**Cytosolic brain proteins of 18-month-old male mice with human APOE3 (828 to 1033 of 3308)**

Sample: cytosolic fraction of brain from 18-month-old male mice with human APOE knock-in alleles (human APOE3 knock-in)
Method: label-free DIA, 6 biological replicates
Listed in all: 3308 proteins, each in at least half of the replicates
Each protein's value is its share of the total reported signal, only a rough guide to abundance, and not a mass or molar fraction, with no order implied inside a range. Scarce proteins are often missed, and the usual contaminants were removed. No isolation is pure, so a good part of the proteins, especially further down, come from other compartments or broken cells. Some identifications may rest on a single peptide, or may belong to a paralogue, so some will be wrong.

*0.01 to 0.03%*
ATP-binding cassette sub-family E member 1 (Abce1): usual location: cytoplasm and mitochondrion; Active breakpoint cluster region-related protein (Abr): usual location: cell projection and dendritic spine; Medium-chain specific acyl-CoA dehydrogenase, mitochondrial (Acadm): usual location: mitochondrion; Aggrecan core protein (Acan): usual location: secreted and extracellular space; Long-chain-fatty-acid--CoA ligase ACSBG1 (Acsbg1): usual location: cytoplasm and cytoplasmic vesicle; Long-chain-fatty-acid--CoA ligase 6 (Acsl6): usual location: mitochondrion and peroxisome; Aminoacylase-1 (Acy1): usual location: cytoplasm; Alpha-adducin (Add1): usual location: cytoplasm and cytoskeleton; ADP-ribosylhydrolase ARH1 (Adprh); Aldo-keto reductase family 1 member B7 (Akr1b7): usual location: cytoplasm; THO complex subunit 4 (Alyref): usual location: nucleus and cytoplasm; Annexin A11 (Anxa11): usual location: cytoplasm and melanosome; AP-3 complex subunit delta-1 (Ap3d1): usual location: cytoplasm and Golgi; AP-3 complex subunit mu-2 (Ap3m2): usual location: Golgi and cytoplasmic vesicle membrane; DCC-interacting protein 13-alpha (Appl1): usual location: early endosome membrane and nucleus; Adenine phosphoribosyltransferase (Aprt): usual location: cytoplasm; ADP-ribosylation factor-like protein 8B (Arl8b): usual location: late endosome membrane and lysosome; Caytaxin (Atcay): usual location: cell projection and axon; Atlastin-1 (Atl1): usual location: endoplasmic reticulum and Golgi; ATP synthase mitochondrial F1 complex assembly factor 1 (Atpaf1): usual location: mitochondrion; Methylglutaconyl-CoA hydratase, mitochondrial (Auh): usual location: mitochondrion; Late secretory pathway protein AVL9 homolog (Avl9): usual location: recycling endosome and membrane; Large proline-rich protein BAG6 (Bag6): usual location: cytoplasm and cytosol; UPF0696 protein C11orf68 homolog (Bles03).
Flavin reductase (NADPH) (Blvrb): usual location: cytoplasm; Serine/threonine-protein kinase B-raf (Braf): usual location: nucleus and cytoplasm; Complement C1q subcomponent subunit C (C1qc): usual location: secreted and cell surface; Calcium/calmodulin-dependent protein kinase type 1D (Camk1d): usual location: cytoplasm and nucleus; Calcium/calmodulin-dependent protein kinase type II subunit beta (Camk2b): usual location: cytoplasm and cytoskeleton; Calnexin (Canx): usual location: endoplasmic reticulum and mitochondrion; Calpain-2 catalytic subunit (Capn2): usual location: cytoplasm and cell membrane; Peripheral plasma membrane protein CASK (Cask): usual location: nucleus and cytoplasm; Hsp90 co-chaperone Cdc37 (Cdc37): usual location: cytoplasm; CUGBP Elav-like family member 2 (Celf2): usual location: nucleus and cytoplasm; Chloride intracellular channel protein 1 (Clic1): usual location: nucleus and cytoplasm; COP9 signalosome complex subunit 7a (Cops7a): usual location: cytoplasm and nucleus; Ubiquinone biosynthesis O-methyltransferase, mitochondrial (Coq3): usual location: mitochondrion; Copine-1 (Cpne1): usual location: nucleus and cytoplasm; Crk-like protein (Crkl); Alpha-crystallin B chain (Cryab): usual location: cytoplasm and cytosol; Quinone oxidoreductase (Cryz): usual location: cytoplasm; Src substrate cortactin (Cttn): usual location: cytoplasm and cytoskeleton; CYFIP-related Rac1 interactor A (Cyria): usual location: membrane; Putative hydrolase DDAH2 (Ddah2): usual location: cytoplasm and mitochondrion; Aromatic-L-amino-acid decarboxylase (Ddc); ATP-dependent RNA helicase DDX1 (Ddx1): usual location: nucleus and cytoplasm; ATP-dependent RNA helicase DDX19A (Ddx19a): usual location: cytoplasm and nucleus; ATP-dependent RNA helicase DDX3X (Ddx3x): usual location: cell membrane and nucleus.
Probable ATP-dependent RNA helicase DDX6 (Ddx6): usual location: cytoplasm and p-body; Disco-interacting protein 2 homolog B (Dip2b): usual location: cell projection and dendrite; Dystrophin (Dmd): usual location: cell membrane and sarcolemma; Cytoplasmic dynein 1 light intermediate chain 2 (Dync1li2): usual location: cytoplasm and cytoskeleton; Dynein light chain 2, cytoplasmic (Dynll2): usual location: cytoplasm and cytoskeleton; Eukaryotic translation initiation factor 2 subunit 1 (Eif2s1): usual location: cytoplasm and stress granule; Eukaryotic translation initiation factor 3 subunit J-A (Eif3j1): usual location: cytoplasm; EARP and GARP complex-interacting protein 1 (Eipr1): usual location: Golgi; ELAV-like protein 4 (Elavl4): usual location: cytoplasm and perikaryon; Echinoderm microtubule-associated protein-like 2 (Eml2): usual location: cytoplasm and cytoskeleton; Echinoderm microtubule-associated protein-like 4 (Eml4): usual location: cytoplasm and cytoskeleton; Beta-enolase (Eno3): usual location: cytoplasm; Alpha-endosulfine (Ensa): usual location: cytoplasm; EPM2A-interacting protein 1 (Epm2aip1): usual location: endoplasmic reticulum; Epidermal growth factor receptor substrate 15-like 1 (Eps15l1): usual location: cell membrane and nucleus; Endoplasmic reticulum resident protein 29 (Erp29): usual location: endoplasmic reticulum and melanosome; Phenylalanine--tRNA ligase beta subunit (Farsb): usual location: cytoplasm; F-box only protein 2 (Fbxo2): usual location: cytoplasm and microsome membrane; Farnesyl pyrophosphate synthase (Fdps): usual location: cytoplasm; Lysosomal alpha-glucosidase (Gaa): usual location: lysosome; Glutamate decarboxylase 1 (Gad1); Neuromodulin (Gap43): usual location: cell membrane and cell projection; Trifunctional purine biosynthetic protein adenosine-3 (Gart); Glutamate--cysteine ligase regulatory subunit (Gclm).
Stalled ribosome sensor GCN1 (Gcn1): usual location: cytoplasm; ADP-ribosylation factor-binding protein GGA1 (Gga1): usual location: Golgi and endosome membrane; GMP reductase 1 (Gmpr); Guanine nucleotide-binding protein G(i) subunit alpha-1 (Gnai1): usual location: nucleus and cytoplasm; Guanine nucleotide-binding protein G(i) subunit alpha-2 (Gnai2): usual location: cytoplasm and cytoskeleton; Guanine nucleotide-binding protein-like 1 (Gnl1); Glucosamine-6-phosphate deaminase 1 (Gnpda1): usual location: cytoplasm; Gephyrin (Gphn): usual location: postsynaptic cell membrane and cell membrane; Neuronal membrane glycoprotein M6-a (Gpm6a): usual location: cell membrane and cell projection; Growth factor receptor-bound protein 2 (Grb2): usual location: nucleus and cytoplasm; Glycogen synthase kinase-3 alpha (Gsk3a); Glycogen synthase kinase-3 beta (Gsk3b): usual location: cytoplasm and nucleus; Hepatocyte growth factor-regulated tyrosine kinase substrate (Hgs): usual location: cytoplasm and early endosome membrane; Heterogeneous nuclear ribonucleoprotein A0 (Hnrnpa0): usual location: nucleus; Heterogeneous nuclear ribonucleoprotein A1 (Hnrnpa1): usual location: nucleus and cytoplasm; Heterogeneous nuclear ribonucleoprotein H (Hnrnph1): usual location: nucleus and nucleoplasm; Insulin-degrading enzyme (Ide): usual location: cytoplasm and cytosol; Immunoglobulin heavy constant gamma 2B (Ighg2b): usual location: cell membrane and secreted; Interleukin enhancer-binding factor 2 (Ilf2): usual location: nucleus and nucleolus; Inositol polyphosphate 1-phosphatase (Inpp1); Importin-7 (Ipo7): usual location: cytoplasm and nucleus; Immunity-related GTPase family Q protein (Irgq): usual location: lysosome and cytoplasmic vesicle; Isochorismatase domain-containing protein 1 (Isoc1); Isochorismatase domain-containing protein 2A (Isoc2a): usual location: cytoplasm and nucleus.
Kelch repeat and BTB domain-containing protein 11 (Kbtbd11); Uncharacterized protein KIAA0513 (Kiaa0513); Kinesin-like protein KIF1A (Kif1a): usual location: cytoplasm and cytoskeleton; Kinesin heavy chain isoform 5C (Kif5c): usual location: cytoplasm and cytoskeleton; Galectin-1 (Lgals1): usual location: secreted and extracellular space; Lon protease homolog, mitochondrial (Lonp1): usual location: mitochondrion; Leucine-rich repeat-containing protein 47 (Lrrc47); Dual specificity mitogen-activated protein kinase kinase 2 (Map2k2): usual location: cytoplasm and membrane; Magnesium-dependent phosphatase 1 (Mdp1); Methylmalonyl-CoA mutase, mitochondrial (Mmut): usual location: mitochondrion and cytoplasm; 3-mercaptopyruvate sulfurtransferase (Mpst): usual location: cytoplasm and mitochondrion; Myosin-9 (Myh9): usual location: cytoplasm and cytoskeleton; Myosin regulatory light chain 12B (Myl12b); Nicotinamide phosphoribosyltransferase (Nampt): usual location: nucleus and cytoplasm; Nuclear receptor coactivator 7 (Ncoa7): usual location: nucleus; Neurofascin (Nfasc): usual location: cell membrane; Glycylpeptide N-tetradecanoyltransferase 1 (Nmt1): usual location: cytoplasm and cytosol; Neuronal cell adhesion molecule (Nrcam): usual location: cell membrane and cell projection; Cytosolic 5'-nucleotidase 3A (Nt5c3a): usual location: cytoplasm; Neurotrimin (Ntm): usual location: cell membrane; NudC domain-containing protein 3 (Nudcd3); ADP-sugar pyrophosphatase (Nudt5): usual location: nucleus; UDP-N-acetylglucosamine--peptide N-acetylglucosaminyltransferase 110 kDa subunit (Ogt): usual location: cytoplasm and nucleus; Protein disulfide-isomerase (P4hb): usual location: endoplasmic reticulum and melanosome.
Phosphofurin acidic cluster sorting protein 1 (Pacs1): usual location: Golgi; Polyadenylate-binding protein-interacting protein 1 (Paip1): usual location: cytoplasm; Propionyl-CoA carboxylase beta chain, mitochondrial (Pccb): usual location: mitochondrion; 28 kDa heat- and acid-stable phosphoprotein (Pdap1); Programmed cell death 6-interacting protein (Pdcd6ip): usual location: cytoplasm and cytosol; Dual specificity calcium/calmodulin-dependent 3',5'-cyclic nucleotide phosphodiesterase 1A (Pde1a): usual location: cell projection and cilium; Astrocytic phosphoprotein PEA-15 (Pea15): usual location: cytoplasm; Phosphoacetylglucosamine mutase (Pgm3); 14 kDa phosphohistidine phosphatase (Phpt1): usual location: cytoplasm; PITH domain-containing protein 1 (Pithd1): usual location: cytoplasm; 5'-3' exonuclease PLD3 (Pld3): usual location: endoplasmic reticulum and lysosome; Purine nucleoside phosphorylase (Pnp): usual location: cytoplasm; NADPH--cytochrome P450 reductase (Por): usual location: endoplasmic reticulum; Protein phosphatase 1A (Ppm1a): usual location: nucleus and cytoplasm; Serine/threonine-protein phosphatase 2A 56 kDa regulatory subunit gamma isoform (Ppp2r5c): usual location: nucleus and chromosome; Serine/threonine-protein phosphatase 2A 56 kDa regulatory subunit epsilon isoform (Ppp2r5e): usual location: cytoplasm; Palmitoyl-protein thioesterase 1 (Ppt1): usual location: lysosome and secreted; Prolyl endopeptidase-like (Prepl): usual location: cytoplasm and cytosol; cAMP-dependent protein kinase catalytic subunit beta (Prkacb): usual location: cytoplasm and cell membrane; Protein arginine N-methyltransferase 1 (Prmt1): usual location: nucleus and nucleoplasm; Peroxiredoxin-like 2A (Prxl2a): usual location: cytoplasm and secreted; 26S proteasome non-ATPase regulatory subunit 1 (Psmd1); 26S proteasome non-ATPase regulatory subunit 11 (Psmd11); 26S proteasome non-ATPase regulatory subunit 12 (Psmd12).
26S proteasome non-ATPase regulatory subunit 2 (Psmd2); 26S proteasome non-ATPase regulatory subunit 4 (Psmd4); Prostaglandin-H2 D-isomerase (Ptgds): usual location: rough endoplasmic reticulum and nucleus; Prostaglandin reductase 2 (Ptgr2): usual location: cytoplasm; Tyrosine-protein phosphatase non-receptor type 11 (Ptpn11): usual location: cytoplasm; 6-pyruvoyl tetrahydrobiopterin synthase (Pts); Glycogen phosphorylase, liver form (Pygl): usual location: cytoplasm and cytosol; Queuosine 5'-phosphate N-glycosylase/hydrolase (QNG1); Ras-related protein Rab-31 (Rab31): usual location: early endosome and Golgi; Ras-related protein Ral-A (Rala): usual location: cell membrane and cleavage furrow; Rap1 GTPase-activating protein 1 (Rap1gap): usual location: Golgi; Rap guanine nucleotide exchange factor 2 (Rapgef2): usual location: cytoplasm and perinuclear region; Arginine--tRNA ligase, cytoplasmic (Rars1): usual location: cytoplasm and cytosol; Serine hydrolase RBBP9 (Rbbp9); Retinol-binding protein 1 (Rbp1): usual location: cytoplasm and lipid droplet; Aminopeptidase B (Rnpep): usual location: secreted; Protein rogdi homolog (Rogdi): usual location: nucleus and presynapse; Rabphilin-3A (Rph3a): usual location: cytoplasmic vesicle and secretory vesicle; Large ribosomal subunit protein eL19 (Rpl19): usual location: cytoplasm; Large ribosomal subunit protein uL2 (Rpl8): usual location: cytoplasm; Secretory carrier-associated membrane protein 5 (Scamp5): usual location: cell membrane and Golgi; Protein adenylyltransferase SelO, mitochondrial (Selenoo): usual location: mitochondrion; Septin-11 (Septin11): usual location: cytoplasm and cytoskeleton; Alpha-1-antitrypsin 1-1 (Serpina1a): usual location: secreted.
Small glutamine-rich tetratricopeptide repeat-containing protein alpha (Sgta): usual location: cytoplasm and nucleus; NAD-dependent protein deacetylase sirtuin-2 (Sirt2): usual location: nucleus and cytoplasm; Sodium- and chloride-dependent GABA transporter 1 (Slc6a1): usual location: cell membrane and presynapse; Stromal membrane-associated protein 2 (Smap2): usual location: cytoplasm; Small nuclear ribonucleoprotein Sm D3 (Snrpd3): usual location: cytoplasm and cytosol; Sorting nexin-2 (Snx2): usual location: early endosome membrane and cell projection; Sorcin (Sri): usual location: cytoplasm and sarcoplasmic reticulum membrane; Serine/arginine repetitive matrix protein 2 (Srrm2): usual location: nucleus; Activated RNA polymerase II transcriptional coactivator p15 (Sub1): usual location: nucleus; Sulfotransferase 4A1 (Sult4a1): usual location: cytoplasm; Synaptic vesicle glycoprotein 2B (Sv2b): usual location: cytoplasmic vesicle and secretory vesicle; Heterogeneous nuclear ribonucleoprotein Q (Syncrip): usual location: nucleus and nucleoplasm; Threonine--tRNA ligase 1, cytoplasmic (Tars1): usual location: cytoplasm; Very-long-chain enoyl-CoA reductase (Tecr): usual location: endoplasmic reticulum; Acyl-coenzyme A thioesterase THEM4 (Them4): usual location: cell membrane and cell projection; Toll-like receptor 13 (Tlr13): usual location: endosome membrane; Transmembrane emp24 domain-containing protein 9 (Tmed9): usual location: endoplasmic reticulum and Golgi; Tumor protein D52 (Tpd52); Tumor protein D54 (Tpd52l2); Tripeptidyl-peptidase 1 (Tpp1): usual location: lysosome and melanosome; Tubulin polymerization-promoting protein family member 3 (Tppp3): usual location: cytoplasm and cytoskeleton; Tripartite motif-containing protein 2 (Trim2): usual location: cytoplasm; Pre-rRNA-processing protein TSR2 homolog (Tsr2); Twinfilin-1 (Twf1): usual location: cytoplasm and cytoskeleton.
Ubiquitin-like modifier-activating enzyme 1 Y (Uba1y); Ubiquitin-like modifier-activating enzyme 6 (Uba6); Ubiquitin domain-containing protein UBFD1 (Ubfd1); Ubiquitin-fold modifier-conjugating enzyme 1 (Ufc1); Regulator of nonsense transcripts 1 (Upf1): usual location: cytoplasm and p-body; General vesicular transport factor p115 (Uso1): usual location: cytoplasm and cytosol; Ubiquitin carboxyl-terminal hydrolase 9X (Usp9x): usual location: cytoplasm and cytosol; Vesicle-associated membrane protein-associated protein B (Vapb): usual location: endoplasmic reticulum; Vinculin (Vcl): usual location: cell membrane and cell junction; Non-selective voltage-gated ion channel VDAC1 (Vdac1): usual location: mitochondrion and cell membrane; Vacuolar protein sorting-associated protein 26A (Vps26a): usual location: cytoplasm and endosome membrane; von Willebrand factor A domain-containing protein 5A (Vwa5a); WAS/WASL-interacting protein family member 3 (Wipf3): usual location: cytoplasm; Exportin-1 (Xpo1): usual location: cytoplasm and nucleus.